# Homo sapiens Transcription factor E2-alpha (TCF3)

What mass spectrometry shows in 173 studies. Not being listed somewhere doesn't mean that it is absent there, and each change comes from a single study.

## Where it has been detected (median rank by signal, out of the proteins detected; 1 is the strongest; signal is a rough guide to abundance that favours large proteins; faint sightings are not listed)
Mast97 cells  #1400 of 8700 (1 study)
MAST109 cells  #1600 of 8700 (1 study)
D283 Med cells  #1700 of 9600 (1 study)
KCNR cells  #1800 of 8700 (1 study)
RS4;11 cells  #1900 of 5800 (1 study)
NCI-H929 cells  #2300 of 8500 (1 study)
iPSC-derived neurons  #2100 of 6300 (2 studies, 1400 to 2800)
B-ALL cells  #1100 of 1800 (1 study)
IMR-90 cells  #2500 of 7500 (1 study)
SEM cells  #2600 of 8100 (1 study)
Ramos cells  #2200 of 5500 (4 studies, 2100 to 3200)
Burkitt lymphoma tumor  #2100 of 4900 (1 study)
stem cell-derived cerebral organoids  #2400 of 5600 (1 study)
hESC-derived organoids  #2800 of 7200 (1 study)
1321N1 cells  #3500 of 11000 (1 study)
T-ALL cells  #3000 of 7500 (1 study)
Jurkat cells  #3000 of 7500 (8 studies, middle half 2600 to 3500)
hematopoietic stem cells  #2100 of 3500 (1 study)
MOLT-4 cells  #2700 of 5600 (2 studies, 2300 to 3100)
OCI-Ly1 cells  #3200 of 7900 (1 study)
DAOY cells  #3000 of 7000 (1 study)
RC-K8 cells  #3200 of 7800 (1 study)
JeKo-1 cells  #2700 of 5500 (1 study)
EOL-1 cells  #2800 of 5900 (1 study)
embryoid bodies  #3100 of 7200 (1 study)
COR-L24 cells  #3600 of 8500 (1 study)
NLF cells  #2400 of 3600 (1 study)
K562 cells  #3300 of 6500 (10 studies, middle half 2400 to 4200)
CD34+ hematopoietic stem/progenitor cells  #3500 of 7000 (1 study)
NCI-H1975 cells  #3700 of 7900 (1 study)
KG-1a cells  #3300 of 6000 (1 study)
neural progenitor cells  #3600 of 7300 (3 studies, 3400 to 5300)
NBL-S cells  #2600 of 3900 (1 study)
SH-SY5Y cells  #3600 of 7300 (10 studies, middle half 3000 to 4200)
UT-7 cells  #3300 of 5900 (1 study)
SK-N-BE(2) cells  #3500 of 6600 (2 studies, 2700 to 4200)
AML cells  #3300 of 5700 (1 study)
cancer cell lines  #3600 of 6900 (2 studies, 3300 to 4000)
SK-MEL-147 cells  #3900 of 8000 (1 study)
telencephalic organoids  #3400 of 5900 (1 study)
HEK293T cells  #4000 of 8100 (4 studies, 3200 to 6300)
OCI-AML5 cells  #3500 of 5900 (1 study)
MIA PaCa-2 cells  #3700 of 6500 (2 studies, 3100 to 4300)
SD-1 cells  #3500 of 5700 (1 study)
induced pluripotent stem cells  #4100 of 7900 (8 studies, middle half 3200 to 4900)
SK-N-BE(2) cells (Homo sapiens with Human alphaherpesvirus 3)  #3500 of 5600 (1 study)
stem cell-derived islets  #3300 of 4700 (1 study)
SET-2 cells  #3700 of 5900 (1 study)
medulloblastoma  #4100 of 7200 (1 study)
THP-1 cells  #3700 of 5900 (1 study)
U937 cells  #3700 of 5800 (3 studies, 3100 to 4200)
SUM159PT cells  #4200 of 7200 (1 study)
RKO cells  #4100 of 7000 (1 study)
AMO-1 cells  #3600 of 5300 (1 study)
SW620 cells  #4200 of 7200 (1 study)
PLB-985 cells  #3800 of 5900 (1 study)
KG-1 cells  #3900 of 6000 (1 study)
A549-ACE2 cells  #3600 of 5100 (1 study)
Merkel cell carcinoma xenograft tumor (Homo sapiens with Mus musculus)  #5200 of 11000 (1 study)
embryonic stem cells  #4800 of 9000 (3 studies, 4800 to 5000)
LPS141 cells  #4600 of 8200 (1 study)
ME-1 cells  #3900 of 5800 (1 study)
bone marrow plasma cells  #4000 of 5900 (1 study)
TIG-3 cells  #4200 of 6700 (1 study)
HT-29 cells  #4300 of 6800 (1 study)
MM.1S cells  #4500 of 7600 (2 studies, 4300 to 4800)
NCI-H2030 cells  #4600 of 7900 (1 study)
Kasumi-1 cells  #4000 of 5900 (1 study)
HAP1 cells  #4800 of 8600 (3 studies, 3700 to 5700)
LM2 cells  #4500 of 7100 (1 study)
HaCaT cells  #4600 of 7500 (2 studies, 3900 to 5300)
cultured breast cell line  #4400 of 6900 (1 study)
MV4-11 cells  #4600 of 7400 (3 studies, 3700 to 6300)
JJN-3 cells  #4900 of 8400 (1 study)
OCI-AML3 cells  #4200 of 6000 (1 study)
HaCaT cells (Homo sapiens with Human alphaherpesvirus 1)  #4400 of 6600 (1 study)
MD55A3 cells  #4700 of 7700 (1 study)
OPM-2 cells  #4900 of 8100 (1 study)
HCT116 cells  #4800 of 7600 (6 studies, 3400 to 6300)
fibroblasts  #4800 of 7300 (1 study)
fibroblasts (Homo sapiens with Murine respirovirus)  #4800 of 7300 (1 study)
iPSC-derived retinal pigment epithelium  #5000 of 7600 (1 study)
MCF-7 cells  #5100 of 7800 (5 studies, 3400 to 5400)
A431 cells  #5100 of 7900 (1 study)
LS180 cells  #6000 of 11000 (1 study)
A375 cells  #5600 of 9000 (1 study)
1BR3-hTERT cells  #5100 of 7400 (1 study)
MDA-MB-468 cells  #6100 of 11000 (1 study)
BLM cells  #5200 of 7700 (1 study)
SNU-C5 cells  #5400 of 8000 (1 study)
SK-MEL-2 cells  #5500 of 8000 (1 study)
T-REx-293 cells  #5800 of 8900 (1 study)
SNU-C5 cells (Homo sapiens with Escherichia coli)  #5900 of 9100 (1 study)
lymphoma cell lines  #5900 of 9100 (1 study)
lentoid bodies  #5800 of 8700 (1 study)
foreskin fibroblasts  #5900 of 9000 (1 study)
HEK293 cells  #5700 of 8200 (7 studies, 2200 to 6300)
endothelial colony forming cells  #5800 of 8300 (1 study)
prostate cancer cells  #6300 of 9600 (1 study)
HT-1080 cells  #6200 of 8900 (1 study)
Huh7 cells  #6700 of 10000 (2 studies, 6300 to 7200)
iPSC-derived cardiomyocytes  #7100 of 11000 (1 study)

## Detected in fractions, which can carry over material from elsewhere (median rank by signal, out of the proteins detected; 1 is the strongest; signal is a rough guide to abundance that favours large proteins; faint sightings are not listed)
BLaER1 cells, chromatin  #1200 of 4800 (1 study)

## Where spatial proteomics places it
nucleus  NCI-H1568 cells, NCI-H1975 cells, NCI-H2009 cells, NCI-H727 cells

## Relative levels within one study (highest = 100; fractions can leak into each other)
haematopoietic and lymphoid cancer cell lines 100, bone cancer cell lines 61, autonomic ganglia cancer cell lines 58, soft tissue cancer cell lines 50, down to thyroid cancer cells 17
HCC1187 cells 100, LCC2 cells 65, HCC1954 cells 44, HCC1937 cells 40, down to HCC1569 cells 31
embryoid bodies 100, induced pluripotent stem cells 76, foreskin fibroblasts 27
embryonic stem cells 100, embryoid bodies 62, foreskin fibroblasts 42
RS4;11 cells 100, EOL-1 cells 49, KG-1a cells 36, UT-7 cells 35, down to MM1 cells 11
COR-L24 cells 100
Jurkat cells 100, SK-N-AS cells 52, CAL-33 cells 35, HEK293T cells 33
Jurkat cells 100, NCI-H1975 cells 52, SK-MEL-147 cells 45, K562 cells 41, down to SK-MEL-2 cells 19
MIA PaCa-2 cells 100, SW1990 cells 21, Panc 10.05 cells 12, HPAC cells 11, down to PANC-1 cells 6

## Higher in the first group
primary B cells isolated from human peripheral blood and cultured | EBV infection (4 days) vs uninfected | 1.3-fold (n=3)
human HEK293T cells | chronic heat stress 39 °C for 1 day vs 37 °C, wild type | 1.9-fold (n=3)
human HEK293T cells | chronic heat stress 39 °C for 4 days vs 37 °C, wild type | 1.7-fold (n=3)
human HFFF-TERT fibroblasts | MG132 (from 2 h after infection) vs no MG132, in vaccinia virus infection at 12 h | 2.1-fold (n=3)
H9 human embryonic stem cells differentiating into induced neurons by NGN2 induction | day 1 vs day 0 of neuronal differentiation | 1.5-fold (n=2)
H9 human embryonic stem cells differentiating into induced neurons by NGN2 induction | day 2 vs day 0 of neuronal differentiation | 1.8-fold (n=2)
H9 human embryonic stem cells differentiating into induced neurons by NGN2 induction | day 6 vs day 0 of neuronal differentiation | 1.4-fold (n=2)
human NGN3-inducible iPSC-derived neurons (NGN3m line) differentiated in culture | day 3 vs day 0 of doxycycline-induced NGN3 differentiation | 1.6-fold (n=3)
human LM3 hepatocellular carcinoma cells | MALAT1 knockdown vs negative control | quantified only in MALAT1 knockdown (n=3)
human MIA PaCa-2 pancreatic cancer cells | hydroxychloroquine vs water control | quantified only in HCQ (n=3)
hSYN1::dTomato-positive cells FACS-sorted from telencephalic organoids grown from human H9 dual reporter stem cells | day 120 vs day 40 in hSYN1::dTomato+ neurons | 1.7-fold (n=3)
human RD embryonal rhabdomyosarcoma cells | STAU1 knockdown vs control | 1.6-fold (n=3)

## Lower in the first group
human 1BR3-hTERT immortalized fibroblasts | 6 Gy irradiation (48 h) vs untreated, in PBRM1 knockout cells | 1.6-fold (n=2)
human A375 melanoma cells | vemurafenib (24 h) vs untreated | 1.8-fold (n=3)
human A431 epidermoid carcinoma cells | gefitinib (48 h) vs untreated, both with control siRNA | 1.3-fold (n=3)
human A431 epidermoid carcinoma cells | gefitinib (48 h) vs untreated, both with BCL6 siRNA | 1.4-fold (n=3)
chromatin fraction of human BLaER1 cells | 24 h after induction vs uninduced, both DMSO vehicle | 3.6-fold (n=3)
cultured human brain endothelial cells | interferon gamma vs untreated | 1.8-fold (n=3)
10-week cortical organoids differentiated from human induced pluripotent stem cells vs human induced pluripotent stem cells (UCLiOO017-A-1 line) | cortical organoids (IDMA medium) vs undifferentiated iPSCs | quantified only in iPSC (n=3)
cultured human cells | covalent PIN1 inhibitor CL41 vs DMSO | 1.7-fold (n=2)
cultured human cells | covalent PIN1 inhibitor CL71 vs DMSO | 1.5-fold (n=2)
cultured human cells (FamB set) | Torin plus ATR inhibitor vs Torin alone | 1.5-fold (n=4)
embryoid bodies differentiated from human H9 embryonic stem cells vs human H9 embryonic stem cells | embryoid body differentiation vs undifferentiated stem cells | 1.3-fold (n=3)
embryoid bodies differentiated from human HS980 embryonic stem cells vs human HS980 embryonic stem cells | embryoid body differentiation vs undifferentiated stem cells | 1.6-fold (n=3)
FACS-sorted erythroid cells from in vitro differentiation of human CD34+ hematopoietic stem and progenitor cells | orthochromatic stage vs polychromatophilic stage | 2.1-fold (n=4)
human GSC456 glioblastoma stem cells | YRDC knockdown vs control knockdown, both in high threonine medium | 1.6-fold (n=4)
human HCT116 colorectal cancer cells | BRG1 knockout after 8 months vs early time point | 1.5-fold (n=2)
human HCT-116 colon cancer cells | CB039 (24 h) vs DMSO | 1.7-fold (n=4)
human HEK293 cells | BI03058451 (1 µM, 24 h) vs DMSO | 2.8-fold (n=3)
human HEK293 cells | cycloheximide (100 µg/ml, 24 h) vs DMSO | 2.3-fold (n=3)
human HEK293 cells | CC-885 (1 µM, 24 h) vs DMSO | 2.5-fold (n=3)
human HEK cells with inducible His-tagged SPG7 | doxycycline-induced SPG7 E409Q vs uninduced (DMSO) | 2.4-fold (n=5)
human HEK293T cells | DMAC1 knockout vs wild type | quantified only in wild type (n=3)
CD34-positive hematopoietic stem cells from mobilized peripheral blood of healthy donors, expanded in vitro | 14 days on 3D PDMS scaffolds vs day 0 | 3.2-fold (n=4)
human HFFF-TERT fibroblasts | vaccinia virus 12 h vs 18 h mock | 1.5-fold (n=3)
human HFFF-TERT fibroblasts | vaccinia virus 18 h vs 18 h mock | 2.1-fold (n=3)
human HL-60 acute myeloid leukemia cells | venetoclax-azacitidine resistant subline vs parental | quantified only in parental (n=4)
human HT29 colorectal cancer cells | PHD2 and GSTP1 double knockout vs control | 2-fold (n=3)
proliferative early-passage human IMR90 lung fibroblasts | Inflachromene (5 days) vs untreated | 3.5-fold (n=3)
proliferative early-passage human IMR90 lung fibroblasts | DMAG-17 (3 days) vs untreated | 1.7-fold (n=3)
proliferative early-passage human IMR90 lung fibroblasts | serum starvation (0.01% FBS, 1 day) vs complete medium | 1.7-fold (n=3)
human hiPSC-derived Ngn2-induced neurons vs human hiPSCs | Ngn2-induced neurons (18 days) vs hiPSCs | 6.8-fold (n=2)
human iPSC-derived cells carrying doxycycline-inducible NGN2, cultured feeder-free | day 7 of neuronal induction vs undifferentiated iPSCs | quantified only in iPSC (n=3)
human iPSC-derived cells carrying doxycycline-inducible NGN2, cultured feeder-free | day 14 of neuronal induction vs undifferentiated iPSCs | quantified only in iPSC (n=3)
human iPSC-derived cardiomyocytes | day 60 vs day 5 of maturation, wild type | 21-fold (n=3)
human induced pluripotent stem cells differentiated into keratinocytes in culture | day 17 of differentiation vs day 0 | 6.4-fold (n=5)
human KOLF2.1J iPSCs differentiated into neurons in culture | day 7 of neuronal differentiation vs undifferentiated iPSCs | 2.4-fold (n=5)
human KOLF2.1J iPSCs differentiated into neurons in culture | day 10 of neuronal differentiation vs undifferentiated iPSCs | 5.6-fold (n=5)
human KOLF2.1J iPSCs differentiated into neurons in culture | day 14 of neuronal differentiation vs undifferentiated iPSCs | 12-fold (n=5)
human KOLF2.1J iPSCs differentiated into neurons in culture | day 21 of neuronal differentiation vs undifferentiated iPSCs | 13-fold (n=5)
human KOLF2.1J iPSCs differentiated into neurons in culture | day 28 of neuronal differentiation vs undifferentiated iPSCs | 13-fold (n=5)
human Ff-I01 iPSCs differentiated into hepatocyte-like cells in 2D culture | day 4 of differentiation vs day 0 iPSCs | 3.8-fold (n=2)
human Ff-I01 iPSCs differentiated into hepatocyte-like cells in 2D culture | day 7 of differentiation vs day 0 iPSCs | 3.4-fold (n=3)
human Ff-I01 iPSCs differentiated into hepatocyte-like cells in 2D culture | day 9 of differentiation vs day 0 iPSCs | 4.4-fold (n=3)
human Ff-I01 iPSCs differentiated into hepatocyte-like cells in 2D culture | day 11 of differentiation vs day 0 iPSCs | 5.5-fold (n=3); this study has 3 more such comparisons
human JeKo-1 mantle cell lymphoma cells with CRISPR activation | CTL019 CAR-T cells (3 days) vs no CAR-T cells, non-targeting control | 3.9-fold (n=3)
human K029A melanoma cells | pitavastatin (24 h) vs DMSO, in BRAF-inhibitor resistant cells | 1.4-fold (n=3)
human K562 cells | 10-fold excess cysteine vs complete medium (24 h) | 2.1-fold (n=4)
human LUHMES cells differentiated towards neurons in culture | day 15 of differentiation vs day 0, wild type | 2.2-fold (n=3)
human MDA-MB-231 breast cancer cells | CD44 siRNA knockdown vs control | 1.7-fold (n=3)
Mel-167 circulating melanoma tumor cell line with doxycycline-inducible CTTN shRNA | doxycycline-induced CTTN knockdown vs uninduced | 2.2-fold (n=3)
human MIA PaCa-2 pancreatic cancer cells | JPH203 vs untreated | 1.6-fold (n=3)
human MM.1S multiple myeloma cells | YKL-06-102 (24 h) vs DMSO | 1.4-fold (n=2)
human MM1.S multiple myeloma cells | dexamethasone plus spironolactone 10 µM vs solvent control | 2.9-fold (n=4)
human MM1.S multiple myeloma cells | dexamethasone plus spironolactone 10 µM vs dexamethasone alone | 2.1-fold (n=4)
human MM.1S multiple myeloma cells | E14 (1 µM, 18 h) vs DMSO | 2.6-fold (n=4)
human NCI-H1944 lung adenocarcinoma cells | IFN-γ (48 h) vs no IFN-γ, both with negative control siRNA | 2.3-fold (n=3)
human NCI-H1944 lung adenocarcinoma cells | IFN-γ (24 h) vs no IFN-γ, both with PTP4A1 siRNA | 1.4-fold (n=3)
human NCI-H1944 lung adenocarcinoma cells | IFN-γ (48 h) vs no IFN-γ, both with PTP4A1 siRNA | 2-fold (n=3)
human NCI-H660 cells | compound T (48 h) vs DMSO | quantified only in H660 DMSO (n=3)
human PANC-1 pancreatic cancer cells | RMC-7977 (168 h) vs DMSO | 2-fold (n=3)
pancreatic cells differentiated in vitro from human embryonic stem cell line HUES8 | day 59 duct-like organoids vs day 13 pancreatic progenitors | 2-fold (n=3)
human RC-K8 lymphoma cell clones | ZNF217 knockout vs wild type | 1.5-fold (n=4)
human SEM B-cell acute lymphoblastic leukemia cells carrying an auxin-inducible degron on CTCF | CTCF degradation by IAA (48 h) vs untreated | 1.4-fold (n=3)
human SH-SY5Y neuroblastoma cells | FT671 vs DMSO, undifferentiated | 1.8-fold (n=3)
human SH-SY5Y neuroblastoma cells | retinoic acid in 3% FBS for 6 days vs undifferentiated | 1.5-fold (n=3)
human SH-SY5Y neuroblastoma cells | differentiation for 10 days vs undifferentiated, wild type | 2.2-fold (n=3)
human SK-N-BE2 neuroblastoma cells | VZV infection (48 h) vs uninfected | 1.9-fold (n=12)
human SW1222 colorectal cancer cells | hypoxia vs normoxia, both at pH 6.4 | 2.5-fold (n=3)
intact dorsal forebrain-enriched telencephalic organoids grown from human H9 embryonic stem cells | day 90 vs day 60 | 1.6-fold (n=3)
human THP-1 cells | Semliki Forest virus infection vs mock | 2.4-fold (n=4)
human U1 promonocytic cells latently infected with HIV-1 | prostratin vs untreated | 1.7-fold (n=3)
human U1 promonocytic cells latently infected with HIV-1 | DON vs untreated | 1.7-fold (n=3)
human U1 promonocytic cells latently infected with HIV-1 | DON plus prostratin vs untreated | 1.9-fold (n=3)
human U251 glioblastoma cells under continuous temozolomide treatment | temozolomide for 6 days vs untreated | 1.9-fold (n=5)
human U251 glioblastoma cells under continuous temozolomide treatment | temozolomide for 10 days vs untreated | 1.9-fold (n=5)
human U937 promonocytic cells | prostratin vs untreated | 1.5-fold (n=3)
human U937 promonocytic cells | DON vs untreated | 1.8-fold (n=3)
human U937 promonocytic cells | DON plus prostratin vs untreated | 2-fold (n=3)
human WERI-RB1 retinoblastoma cells | etoposide-resistant WERI-ETOR vs parental WERI-RB1 | 1.7-fold (n=5)

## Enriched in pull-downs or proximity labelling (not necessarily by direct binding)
BirA fusion streptavidin pull-downs from human CTV-1 cells | PU.1 ΔQ-BirA vs NLS-BirA | 4.8-fold (n=3)
streptavidin BioID pull-downs from human HEK293 T-REx Flp-In cells | BirA*-FTO pull-down vs NLS-BirA* | 2-fold (n=4)
streptavidin BioID pull-downs from human HEK293 T-REx Flp-In cells | BirA*-CAPAM pull-down vs BirA* alone | quantified only in CAPAM bait (n=3)
APEX proximity-labelling streptavidin pull-downs from human HEK293 cells expressing mu-opioid receptor | EYA4-APEX vs cytosolic APEX | 19-fold (n=3)
streptavidin pull-downs from human HEK293T cells transiently expressing BirA* fusion proteins | BirA*-LSD1 pull-down vs BirA*-NLS | quantified only in LSD1 bait (n=3)
streptavidin pull-downs of biotinylated proteins from human HEK293T cells expressing BioID-Myc constructs | BioID-Myc-EYA4 pull-down vs BioID-Myc alone | 9-fold (n=4)
anti-GFP pull-downs from nuclear extracts of human K562 cells | GFP-LSD1 pull-down vs control pull-down | 4.3-fold (n=3)
DNA-bait pull-downs from extracts of human acute leukemia cells | wild-type consensus motif bait vs mutated consensus motif bait | quantified only in consensus wild-type (n=4)
anti-IgG, anti-CXXC1 and anti-SETD1 immunoprecipitations from human multiple myeloma cells | CXXC1 pull-down vs IgG control | quantified only in CXXC1 IP (n=4)
neutravidin pull-downs of biotinylated proteins from human NB4 cells expressing BirA ligase | C/EBPα p42-BirA vs BirA alone | 5.2-fold (n=8)
neutravidin pull-downs of biotinylated proteins from human NB4 cells expressing BirA ligase | C/EBPα p30-BirA vs BirA alone | 7-fold (n=4)

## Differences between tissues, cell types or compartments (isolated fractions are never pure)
Homo sapiens | fibroblasts vs iPSCs | 2.8-fold lower (n=3)
Homo sapiens | foreskin fibroblasts vs HS980 embryonic stem cells | 2.4-fold lower (n=3)
Homo sapiens HEK293F cells | nuclear fraction vs cytoplasmic fraction | quantified only in nucleus input (n=4)
Homo sapiens | HT-29 cells vs iPSCs | 1.7-fold lower (n=3)
Homo sapiens | RKO cells vs iPSCs | 1.6-fold lower (n=3)

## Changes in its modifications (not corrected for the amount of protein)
S139 phosphorylation (P15923): human DLD-1 cells | 10% serum (10 min) vs untreated | 1.5-fold higher (n=4)
S165 phosphorylation (P15923): human retinal pigment epithelial cells | okadaic acid vs untreated | 3.3-fold higher (n=3)
S328 phosphorylation (A0A0A0MRB7): human MM.1S multiple myeloma cells | 18 nM carfilzomib (24 h) vs DMSO | 4.4-fold lower (n=3)
S359 phosphorylation (P15923): human BT-474 cells | 10% serum (10 min) vs untreated | 1.5-fold higher (n=4)
S379 phosphorylation (P15923): human DLD-1 cells | 10% serum (10 min) vs untreated | 1.7-fold higher (n=4)
S379 phosphorylation (P15923): human OVCAR5 ovarian cancer cells | cisplatin for 24 h vs untreated, V5 control cells | 1.8-fold lower (n=4)
S379 phosphorylation (P15923): human retinal pigment epithelial cells | okadaic acid vs untreated | 1.3-fold lower (n=3)
S379 phosphorylation (P15923): differentiated human SGBS adipocytes at day 12 | 2 µM rosiglitazone vs solvent control | 2.6-fold higher (n=4)
S379 phosphorylation (P15923): differentiated human SGBS adipocytes at day 12 vs human SGBS preadipocytes | differentiated adipocytes (solvent) vs preadipocytes | 7.9-fold lower (n=4)
S379 phosphorylation (P15923): human SW-480 colorectal adenocarcinoma cells | LB-100 (4 µM, 12 h) vs untreated | 1.6-fold lower (n=4)
T355 phosphorylation (P15923): human SU-DHL-4 cells | additional 10% serum (10 min) vs untreated | 77-fold higher (n=4)